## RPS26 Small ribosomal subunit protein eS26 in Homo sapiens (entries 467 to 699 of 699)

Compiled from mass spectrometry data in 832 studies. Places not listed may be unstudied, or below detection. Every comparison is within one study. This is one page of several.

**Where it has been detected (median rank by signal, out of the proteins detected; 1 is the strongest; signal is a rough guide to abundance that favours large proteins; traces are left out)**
  CA1 region of hippocampus: no. 2500 of 5300 (1 study)
  uterine fluid: no. 1700 of 2400 (1 study)
  Huh7 cells (Homo sapiens with SARS coronavirus): no. 2800 of 6500 (1 study)
  medulla oblongata: no. 1900 of 2900 (1 study)
  pancreatic neuroendocrine neoplasm: no. 3000 of 7000 (1 study)
  urothelial tumor cells: no. 2200 of 3700 (1 study)
  ABC-1 cells: no. 2100 of 3300 (1 study)
  bronchoalveolar lavage fluid: no. 2400 of 4600 (1 study)
  Patu-T cells: no. 1900 of 2800 (1 study)
  urothelial tumoroids: no. 2300 of 3800 (1 study)
  KBM-7 cells: no. 3200 of 7500 (1 study)
  motor cortex: no. 2100 of 3000 (1 study)
  MEL202 R625G-DEG cells: no. 3300 of 7900 (1 study)
  hippocampus: no. 2600 of 4800 (3 studies, 2200 to 2800)
  endothelial cells: no. 2500 of 4300 (1 study)
  cervical squamous cell carcinoma cells: no. 3100 of 6300 (1 study)
  granulosa cells: no. 2900 of 5700 (1 study)
  heart left ventricle: no. 3000 of 5600 (2 studies, 1100 to 4900)
  NALM-6 cells: no. 3600 of 8100 (1 study)
  iPSC-derived neural cells: no. 3700 of 8300 (1 study)
  prefrontal cortex: no. 3800 of 8500 (1 study)
  temporal lobe: no. 2600 of 3800 (1 study)
  iPSC-derived neuronal cells: no. 3700 of 7600 (1 study)
  K029A cells: no. 3500 of 6600 (1 study)
  nasal mucosa: no. 2800 of 4000 (1 study)
  Huh7 cells (Homo sapiens with MERS coronavirus): no. 3700 of 6900 (1 study)
  NCI-H660 cells: no. 4400 of 9500 (1 study)
  MDA-MB-231-LM2 cells: no. 3400 of 5600 (1 study)
  HaCaT cells (Homo sapiens with Human alphaherpesvirus 1): no. 3600 of 5800 (1 study)
  dentate gyrus: no. 3300 of 4900 (1 study)
  MCF7 and T47D cells: no. 4900 of 7400 (1 study)
  LM2 cells: no. 5000 of 7400 (1 study)

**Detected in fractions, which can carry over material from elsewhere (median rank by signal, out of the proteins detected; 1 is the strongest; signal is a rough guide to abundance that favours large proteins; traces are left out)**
  IMR-90 cells, insoluble fraction: no. 14 of 7300 (1 study)
  AGS cells, extracellular vesicles: no. 32 of 1400 (1 study)
  endometrial tumor, extracellular vesicles: no. 34 of 900 (1 study)
  Jurkat cells, extracellular vesicles: no. 74 of 3600 (1 study)
  AGS cells, extracellular vesicles (Homo sapiens with Helicobacter pylori): no. 59 of 1600 (1 study)
  vascular smooth muscle cells, extracellular vesicles: no. 110 of 3900 (1 study)
  MM.1S cells, cell surface: no. 96 of 2900 (1 study)
  UM-UC-3 cells, extracellular matrix: no. 46 of 650 (1 study)
  AMO-1 cells, cell surface: no. 120 of 3400 (1 study)
  BLaER1 cells, chromatin: no. 140 of 4800 (1 study)
  J82 cells, extracellular matrix: no. 45 of 430 (1 study)
  U2OS cells, nucleus: no. 140 of 3100 (1 study)
  HEK293T cells, microsomes: no. 200 of 6400 (1 study)
  T24 cells, extracellular matrix: no. 75 of 880 (1 study)
  HEK293F cells, cytoplasm: no. 200 of 5700 (1 study)
  HPDE6-C7 cells, cell-derived extracellular matrix: no. 77 of 570 (1 study)
  kidney organoids, extracellular matrix: no. 200 of 3500 (1 study)
  lung, insoluble fraction: no. 150 of 1400 (1 study)
  iPSC-derived cardiac fibroblast matrix, decellularized extracellular matrix: no. 310 of 5700 (1 study)
  engineered vascular tissue, ECM-enriched extract (guanidine): no. 380 of 7800 (1 study)
  HT-1197 cells, amyloid fraction: no. 170 of 1500 (1 study)
  U2OS cells, chromatin: no. 270 of 3100 (1 study)
  RL95-2 cells, extracellular vesicles: no. 190 of 1400 (1 study)
  rhabdomyosarcoma cells, membranes: no. 360 of 4500 (1 study)
  fetal cortex cerebroids, soluble ECM fraction: no. 290 of 2800 (1 study)
  glioblastoma cells, mitochondria-associated membranes: no. 490 of 7500 (1 study)
  NCCIT cells, membranes: no. 330 of 3400 (1 study)
  MT-2 cells, culture medium (Homo sapiens with human T-lymphotropic virus 1): no. 170 of 830 (1 study)
  HEK293 cells, polysome fractions 9-10: no. 320 of 2900 (1 study)
  HCT116 cells, membranes: no. 350 of 3100 (2 studies, 340 to 360)
  HEK293F cells, nucleus: no. 500 of 5100 (1 study)
  MRC-5 cells, membranes: no. 380 of 2800 (1 study)
  RT4 cells, amyloid fraction: no. 260 of 1300 (1 study)
  foreskin fibroblasts, cytoplasm: no. 640 of 5900 (1 study)
  HEK293 cells, polysome fractions 11-20: no. 400 of 2300 (1 study)
  16HBE14o- cells, extracellular vesicles: no. 240 of 830 (1 study)
  HD-MB03 cells, nucleus: no. 400 of 2200 (1 study)
  myoblasts, membranes: no. 480 of 3000 (1 study)
  lung, extracellular vesicles: no. 400 of 1800 (1 study)
  HCT116 cells, cytoplasm: no. 540 of 3200 (1 study)
  breast cancer bone metastatic cells, Dact1 condensates: no. 320 of 1100 (1 study)
  HIPEC cells, extracellular vesicles: no. 480 of 2200 (1 study)
  HIPEC cells, extracellular vesicles (Homo sapiens with Human betaherpesvirus 5): no. 490 of 2300 (1 study)
  breast fibroblasts, extracellular vesicles: no. 450 of 1900 (1 study)
  PNT2 cells, membranes: no. 590 of 3000 (1 study)
  fibroblasts, organelles (Homo sapiens with Murine respirovirus): no. 880 of 6700 (1 study)
  DOK cells, migrasomes: no. 520 of 2300 (1 study)
  fibroblasts, organelles: no. 900 of 6700 (1 study)
  BJ fibroblasts, protein aggregates: no. 430 of 1500 (1 study)
  HCT116 cells, nucleus: no. 600 of 2700 (1 study)
  kidney organoids, cellular fraction: no. 760 of 4100 (1 study)
  SK-BR-3 cells, membranes: no. 600 of 2500 (1 study)
  foreskin fibroblasts, nucleus: no. 810 of 4500 (1 study)
  primary NK cells, extracellular vesicles: no. 510 of 1700 (1 study)
  NCI-H358 tumoroids, extracellular matrix extract: no. 620 of 2500 (1 study)
  fetal cortex cerebroids, insoluble extracellular matrix fraction: no. 620 of 2500 (1 study)
  HEK293T cells, mitochondria: no. 660 of 2800 (2 studies, 570 to 760)
  engineered vascular tissue, soluble extract: no. 1100 of 8100 (1 study)
  HEK293T cells, FUS droplets: no. 640 of 2400 (1 study)
  virions (Human betaherpesvirus 5 with Homo sapiens): no. 690 of 2800 (1 study)
  Man-13 embryonic stem cells, culture medium: no. 660 of 2300 (1 study)
  Expi293F cells, extracellular vesicles: no. 750 of 2900 (1 study)
  brain microvascular endothelial cells, extracellular vesicles: no. 780 of 2900 (1 study)
  amniotic fluid, extracellular vesicles: no. 850 of 3400 (1 study)
  HCT116 cells, mitochondria: no. 770 of 2700 (1 study)
  pancreatic cancer cell lines, cell surface: no. 880 of 3600 (1 study)
  PC-3 cells, extracellular vesicles: no. 1100 of 3600 (1 study)
  fibroblasts, nucleus: no. 1800 of 6600 (1 study)
  fibroblasts, nucleus (Homo sapiens with Murine respirovirus): no. 1800 of 6600 (1 study)

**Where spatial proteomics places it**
  ribosome: Flp-In 293 cells, U2OS cells, SGBS adipocytes, THP-1 cells, iNeurons, CFBE41o- cells

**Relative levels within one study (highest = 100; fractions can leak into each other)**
  A431 cells 100, NCI-H1975 cells 89, K562 cells 83, NCI-H2030 cells 65, down to MCF7 cells 42
  ES-2 cells 100, NIH:OVCAR-3 cells 80, JHOC-5 cells 71, IGROV1 cells 71, down to CaOV3 cells 45
  fractions of HEK293T cells: microsomes 100, whole 21, REEP5-positive ER membrane vesicles 6
  fractions of HEK293T cells: microsomes 100, SEC61b-positive ER membrane vesicles 30, whole 16
  fractions of MDA-MB-231 cells: small extracellular vesicles 100, blebbisomes 69, motile vesicles 53

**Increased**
  PeS-9 (4 µM, 48 h) vs DMSO vehicle, in human 22Rv1 prostate cancer cells: 2.3× (n=3)
  CR-1-31-B (10 nM, 36 h) vs DMSO, in human A375 melanoma cells: 1.8× (n=4)
  EBV infection (4 days) vs uninfected, in primary B cells isolated from human peripheral blood and cultured: 1.4× (n=3)
  triple-negative breast tumor vs matched adjacent non-tumor tissue, in surgically resected breast tissue from patients with triple-negative breast cancer: 1.8× (n=9)
  polychromatophilic stage vs late basophilic stage, in FACS-sorted erythroid cells from in vitro differentiation of human CD34+ hematopoietic stem and progenitor cells: 1.5× (n=4)
  MG132 vs DMSO in cysteine-free medium, in human HEK293T cells: 1.6× (n=4)
  MARCHF6 knockout vs non-targeting control, in human HEK293T cells: 1.8× (n=3)
  50 µM mitragynine (24 h) vs DMSO vehicle, in human HT-29 colorectal adenocarcinoma cells: 2.3× (n=5)
  hepatocellular carcinoma vs intrahepatic cholangiocarcinoma on normal liver, in fresh-frozen tumour tissue from patients with liver or bile duct cancers: 1.8× (n=6)
  formalin-fixed paraffin-embedded vs fresh frozen preservation, in WHO grade I meningioma tumour tissue from patients: 6.1× (n=8)
  COX4I1 sgRNA vs control sgRNA, in mitochondria isolated from human MOLM-13 Cas9-expressing leukemia cells: 1.4× (n=3)
  10 µM TCBPS vs DMSO (8 days), in in vitro differentiated human SGBS adipocytes: 1.7× (n=4)

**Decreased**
  term vs second trimester gestation, in extracellular vesicles isolated from human amniotic fluid: 2.2× (n=6)
  SARS-CoV-2 infection vs mock, in primary human brain astrocytes cultured from healthy cortical tissue: 1.3× (n=3)
  24 h after induction vs uninduced, both DMSO vehicle, in chromatin fraction of human BLaER1 cells: 1.5× (n=3)
  ARDS vs healthy control, in sorted CD14++CD16- classical blood monocytes of adults: 2.9× (n=4)
  prototypic OROV BeAn infection vs mock, in brain organoids derived from human induced pluripotent stem cells: 1.9× (n=3)
  novel reassortant OROV infection vs mock, in brain organoids derived from human induced pluripotent stem cells: 1.7× (n=3)
  TWS119 (7 µmol/L) vs DMSO, in chronically stimulated human primary CD8+ T cells expanded in culture: 3.7× (n=3)
  L37AY40A mutant anastellin (30 µM, 24 h) vs untreated, in conditioned basal media from primary human coronary artery smooth muscle cells: quantified only in control (n=3)
  FBL knockdown vs scrambled control, 96 h, in cultured human cells: 1.5× (n=3)
  STM METTL3 inhibitor vs DMSO, in secreted proteins in conditioned medium of cultured human cells: 1.4× (n=4)
  STM METTL3 inhibitor vs DMSO, in cultured human cells: 1.4× (n=4)
  30 days of differentiation vs undifferentiated stem cells, in human neocortex-derived neuroepithelial stem cell cultures: 2.2× (n=3)
  60 days of differentiation vs undifferentiated stem cells, in human neocortex-derived neuroepithelial stem cell cultures: 2.8× (n=3)
  90 days of differentiation vs undifferentiated stem cells, in human neocortex-derived neuroepithelial stem cell cultures: 2.8× (n=3)
  120 days of differentiation vs undifferentiated stem cells, in human neocortex-derived neuroepithelial stem cell cultures: 1.8× (n=2)
  doxycycline-induced EWSR1-FLI1 knockdown vs untreated, in human EW-7 Ewing sarcoma cells with doxycycline-inducible EWSR1-FLI1 shRNA: 1.5× (n=3)
  neoplastic parenchyma vs histologically healthy acinar parenchyma, in microdissected parenchymal regions of pancreas from pancreatic ductal adenocarcinoma patients: 3.3× (n=9)
  HSV-1 infection 36 h vs 0 h, in human gingival fibroblasts cultured in vitro: 1.6× (n=3)
  HSV-1 infection 48 h vs 0 h, in human gingival fibroblasts cultured in vitro: 2.3× (n=3)
  HSV-1 infection 72 h vs 0 h, in human gingival fibroblasts cultured in vitro: 1.8× (n=3)
  TGFB1 (10 ng/mL, 48 h) vs untreated, in human HCCLM3 hepatocellular carcinoma cells: 1.7× (n=3)
  chronic heat stress 39 °C for 4 days vs 37 °C, Hsp90α knockout, in human HEK293T cells: 1.5× (n=3)
  chronic heat stress 39 °C for 4 days vs 37 °C, Hsp90β knockout, in human HEK293T cells: 1.5× (n=3)
  14 days on 3D PDMS scaffolds vs day 0, in CD34-positive hematopoietic stem cells from mobilized peripheral blood of healthy donors, expanded in vitro: 1.8× (n=4)
  day 12 of hepatogenic differentiation vs day 0 undifferentiated, in human induced pluripotent stem cells undergoing hepatogenic differentiation: 2× (n=4)
  day 12 of HC3X differentiation vs day 0 undifferentiated, in human induced pluripotent stem cells undergoing hepatogenic differentiation: 2.2× (n=4)
  day 20 of HC3X differentiation vs day 0 undifferentiated, in human induced pluripotent stem cells undergoing hepatogenic differentiation: 2.9× (n=4)
  induced hepatocytes vs iPSCs, both control, in induced hepatocytes differentiated from human iPSCs in culture vs human induced pluripotent stem cells: 1.7× (n=5)
  9 days of differentiation vs undifferentiated iPSCs, in human iPSC-derived NGN2-induced glial-free excitatory neurons (igNeurons) differentiated from iPSCs: 2.9× (n=3)
  day 40 neurons vs undifferentiated iPSCs, in human iPSC-derived NGN2-induced glial-free excitatory neurons (igNeurons) differentiated from iPSCs: 5.2× (n=3)
  day 7 of neuronal induction vs undifferentiated iPSCs, in human iPSC-derived cells carrying doxycycline-inducible NGN2, cultured feeder-free: 2.2× (n=3)
  day 14 of neuronal induction vs undifferentiated iPSCs, in human iPSC-derived cells carrying doxycycline-inducible NGN2, cultured feeder-free: 1.7× (n=3)
  iPSC 201B7 vs parental dermal fibroblasts, in human induced pluripotent stem cells 201B7 vs human dermal fibroblasts HDF1388 in culture: 1.7× (n=3)
  day 60 vs day 5 of maturation, wild type, in human iPSC-derived cardiomyocytes: 2.3× (n=3)
  day 17 of differentiation vs day 0, in human induced pluripotent stem cells differentiated into keratinocytes in culture: 1.9× (n=5)
  day 7 of neuronal differentiation vs undifferentiated iPSCs, in human KOLF2.1J iPSCs differentiated into neurons in culture: 1.5× (n=5)
  day 10 of neuronal differentiation vs undifferentiated iPSCs, in human KOLF2.1J iPSCs differentiated into neurons in culture: 2.3× (n=5)
  day 14 of neuronal differentiation vs undifferentiated iPSCs, in human KOLF2.1J iPSCs differentiated into neurons in culture: 2.9× (n=5)
  day 21 of neuronal differentiation vs undifferentiated iPSCs, in human KOLF2.1J iPSCs differentiated into neurons in culture: 2.6× (n=5)
  day 28 of neuronal differentiation vs undifferentiated iPSCs, in human KOLF2.1J iPSCs differentiated into neurons in culture: 2.8× (n=5)
  day 4 of differentiation vs day 0 iPSCs, in human Ff-I01 iPSCs differentiated into hepatocyte-like cells in 2D culture: 1.9× (n=2)
  day 7 of differentiation vs day 0 iPSCs, in human Ff-I01 iPSCs differentiated into hepatocyte-like cells in 2D culture: 2.9× (n=3)
  day 9 of differentiation vs day 0 iPSCs, in human Ff-I01 iPSCs differentiated into hepatocyte-like cells in 2D culture: 1.8× (n=3)
  day 11 of differentiation vs day 0 iPSCs, in human Ff-I01 iPSCs differentiated into hepatocyte-like cells in 2D culture: 1.8× (n=3); this study has 3 more such comparisons
  day 15 of differentiation vs day 0, wild type, in human LUHMES cells differentiated towards neurons in culture: 2.1× (n=3)
  palbociclib (7 days) vs DMSO, in serum-containing medium, in human MDA-MB-231 breast cancer cells: 1.4× (n=2)
  radioresistant vs parental (radiosensitive), in human MDA-MB-231 triple-negative breast cancer cells: 1.5× (n=3)
  differentiation time point 10 vs time point 1, in human iPSC-derived patterned motor neurons: 2.3× (n=2)
  day 10 vs day 1 of differentiation, without IGF1, in primary human myotubes differentiated in culture from skeletal muscle myoblasts in serum-free medium: 1.6× (n=4)
  3D neurosphere culture vs 2D monolayer culture, in iPSC-derived neural stem cells from human donors: 1.4× (n=5)
  5 uM brequinar (24 h) vs DMSO, in human PaTu-8988T pancreatic cancer cells: 1.4× (n=3)
  olaparib plus abiraterone (24 h) vs untreated, in patient-derived organoids from metastatic prostate cancer (line B110L): 2.3× (n=2)
  olaparib plus abiraterone vs olaparib alone (24 h), in patient-derived organoids from metastatic prostate cancer (line B110L): 1.9× (n=2)
  differentiated vs undifferentiated, wild type, in human SH-SY5Y neuroblastoma cells: 2.6× (n=3)
  retinoic acid in 10% FBS for 6 days vs undifferentiated, in human SH-SY5Y neuroblastoma cells: 1.6× (n=3)
  retinoic acid then retinoic acid plus TPA in 10% FBS for 6 days vs undifferentiated, in human SH-SY5Y neuroblastoma cells: 1.6× (n=3)
  retinoic acid in 3% FBS for 6 days vs undifferentiated, in human SH-SY5Y neuroblastoma cells: 1.7× (n=3)
  2 days after wounding vs 1 day after wounding, in full-thickness skin biopsies from leg wounds of healthy older adults: 1.8× (n=14)
  7 days after wounding vs 1 day after wounding, in full-thickness skin biopsies from leg wounds of healthy older adults: 1.5× (n=14)
  periprosthetic joint infection vs non-infectious arthroplasty failure, in sonicate fluid from arthroplasty components removed at revision surgery from people: 1.6× (n=24)
  oxaliplatin vs untreated, both with scramble siRNA, in human SW620 colorectal cancer cells: 3.1× (n=3)
  oxaliplatin vs untreated, both with OGT knockdown, in human SW620 colorectal cancer cells: 5.4× (n=3)
  DON vs untreated, in human U937 promonocytic cells: 1.5× (n=3)
  DON plus prostratin vs untreated, in human U937 promonocytic cells: 1.5× (n=3)
  aging vs control, in human WI-38 fibroblast cells: 1.3×

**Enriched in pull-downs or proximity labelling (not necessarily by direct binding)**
  p62 pull-down vs IgG control, untreated cells, in anti-p62 immunoprecipitates from human A549 cells vs IgG control immunoprecipitates from human A549 cells: 3.5× (n=4)
  FLAG-PLIN5(Δ461-463) pull-down vs FLAG-β-Gal pull-down, in anti-FLAG pull-downs from human AC16 cardiomyocytes: 2.1× (n=3)
  nanoparticle set A enrichment vs no nanoparticles, in human cerebrospinal fluid peptides in the flow-through of mixed-mode anion exchange glycopeptide enrichment: quantified only in Nanoparticle A (n=2)
  LNA phosphorothioate SSO pull-down vs beads alone, in streptavidin bead pull-downs from lysates of differentiated human KM571 muscle cells: 6.3× (n=3)
  2'MOE phosphorothioate SSO pull-down vs beads alone, in streptavidin bead pull-downs from lysates of differentiated human KM571 muscle cells: 4.5× (n=3)
  tcDNA phosphorothioate SSO pull-down vs beads alone, in streptavidin bead pull-downs from lysates of differentiated human KM571 muscle cells: 5.6× (n=3)
  tcDNA TSB-C1 pull-down vs beads alone, in streptavidin bead pull-downs from lysates of differentiated human KM571 muscle cells: 7.3× (n=3)
  tcDNA TSB-T3 pull-down vs beads alone, in streptavidin bead pull-downs from lysates of differentiated human KM571 muscle cells: 5.1× (n=3)
  ADAR1 p110 wild-type bait vs GFP control bait, no interferon, in tagged-bait pull-downs from human Flp-In T-REx 293 cells: 26× (n=3)
  ADAR1 p150 wild-type bait vs GFP control bait, no interferon, in tagged-bait pull-downs from human Flp-In T-REx 293 cells: 13× (n=2)
  ADAR1 p110 wild-type bait vs GFP control bait, interferon treated, in tagged-bait pull-downs from human Flp-In T-REx 293 cells: 21× (n=3)
  ADAR1 p150 wild-type bait vs GFP control bait, interferon treated, in tagged-bait pull-downs from human Flp-In T-REx 293 cells: 10× (n=3)
  One-STrEP-LGP2 pull-down vs One-STrEP-Cherry pull-down, in Strep-tag pull-downs from human HEK293 cells: quantified only in LGP2 bait (n=3)
  full-length MAGOH pull-down vs anti-FLAG control, in anti-FLAG pull-downs from human HEK-293 cells: 2.2× (n=3)
  BmTyr with Cu labeling vs untransfected, in human HEK293T cells, nucleus proximity-labeling samples: quantified only in BmTyr Cu (n=3)
  wild-type eGFP-FUS co-IP vs FLAG-eGFP control co-IP, in anti-GFP co-IPs from human HEK293T cells expressing eGFP-tagged proteins: 4.5× (n=3)
  anti-HA DICER IP vs anti-MYC control IP, both mock-infected, in immunoprecipitates from Dicer-knockout HEK293T cells stably expressing FLAG-HA-tagged human DICER: quantified only in DICER IP mock (n=2, technical repeats)
  FLAG-GABARAPL1 pull-down vs control, in anti-FLAG pull-downs from human HEK293T cells: quantified only in GABARAPL1 WT (n=2)
  GFP-ZNF574 pull-down vs GFP alone, in anti-GFP pull-downs from human HEK293T cells: 6.1× (n=3)
  Flag-YTHDC1 pull-down vs empty vector pull-down, in anti-FLAG pull-downs from human HEK293T cells: 4.3× (n=3)
  EVI1 pull-down vs IgG control, in anti-EVI1 RIME pull-downs from human HNT34 cells: 4.2× (n=2)
  BLK-miniTurbo pull-down vs GFP-miniTurbo, both DMSO, in streptavidin pull-downs of miniTurbo proximity labelling in human KBM7 cells: 2.5× (n=3)
  His6-Max pull-down vs His6-GFP control pull-down, in His6-tagged bait pull-downs on m-IMAC columns from human MCF-7 cell lysate: 3.4× (n=3, technical repeats)
  IFNAR1-TurboID vs Lyn11-GFP-TurboID, both with IFN-α2 for 20 min, in streptavidin pull-downs of biotinylated proteins from human MRC-5/hTERT lung fibroblasts expressing TurboID fusions: 7.7× (n=3)
  IFNAR1-TurboID vs Lyn11-GFP-TurboID, both with IFN-α2 for 60 min, in streptavidin pull-downs of biotinylated proteins from human MRC-5/hTERT lung fibroblasts expressing TurboID fusions: 11× (n=3)
  anti-USP15 IP vs IgG IP, both after mitomycin C, in immunoprecipitates from human MV4-11 acute myeloid leukemia cells: 4.5× (n=3)
  Ac4GalNAz-labelled pull-down vs vehicle (DMSO) pull-down, in streptavidin pull-downs of newly synthesized extracellular matrix proteins from human NCI-H358 lung carcinoma cell tumoroids: 4.1× (n=4)

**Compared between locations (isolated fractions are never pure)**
  blood outgrowth endothelial cells vs umbilical vein endothelial cells, both untreated, in Homo sapiens: 1.6× higher (n=3)
  nucleus vs cytosol, resting cells, in Homo sapiens CD4+ T cells: 2.5× lower (n=3)
  isolated cerebral vessels vs bulk cortical tissue, in cortical brain tissue of healthy adult humans: 2.4× higher (n=4)
  cultured fibroblasts vs cultured keratinocytes, in Homo sapiens: 3.2× higher (n=5)
  fibroblastic foci vs IPF alveoli, in laser-capture microdissected formalin-fixed lung tissue from humans: 1.6× lower (n=12)
  nuclear fraction vs cytoplasmic fraction, in Homo sapiens HEK293F cells: 2.1× lower (n=4)
  microsomes vs cell lysate, in human HEK293T cells expressing cleavable epitope-tagged REEP5: 4.2× higher (n=3)
  microsomes vs cell lysate, in human HEK293T cells expressing cleavable epitope-tagged SEC61b: 5.7× higher (n=3)
  KURAMOCHI vs NIHOVCAR3 cells, in Homo sapiens: 1.6× lower (n=6)
  MoVes vs small EVs, in extracellular vesicles from human MDA-MB-231 breast cancer cells: 1.8× lower (n=3)
  extracellular vesicle fraction vs soluble factor fraction, in serum-free conditioned medium of human MRC5 lung fibroblasts: 4.3× higher (n=5)
  ductal organoids vs exocrine tissue, in Homo sapiens: 11× higher (n=2)
  islets vs exocrine tissue, non-pregnant, in Homo sapiens: 1.6× lower (n=6)
  SCC-25 cells vs HSC-6 cells, in Homo sapiens: 1.6× higher (n=3)
  small extracellular vesicles vs cell lysate, in human SW480 colorectal cancer cells: 2.6× lower (n=3)
  large extracellular vesicles vs cell lysate, in human SW480 colorectal cancer cells: 2.4× lower (n=3)
  small extracellular vesicles vs cell lysate, in human SW620 colorectal cancer cells: 13× lower (n=3)
  large extracellular vesicles vs cell lysate, in human SW620 colorectal cancer cells: 4.3× lower (n=3)

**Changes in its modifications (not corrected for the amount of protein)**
  S54 phosphorylation (P62854): 10% serum (10 min) vs untreated, in human ML-1 cells: 1.9× lower (n=4)
  S54 phosphorylation (P62854): DYRK1A(WT)-SFB overexpression vs parental, in human RPE-1 retinal pigment epithelial cells: 1.3× lower (n=4)
  T96 phosphorylation (P62854): vvDD-IL2 vaccinia virus infection vs mock, in human PANC-1 pancreatic carcinoma cells: 1.4× lower (n=4)
  T96 phosphorylation (P62854): okadaic acid vs untreated, in human retinal pigment epithelial cells: 1.3× lower (n=3)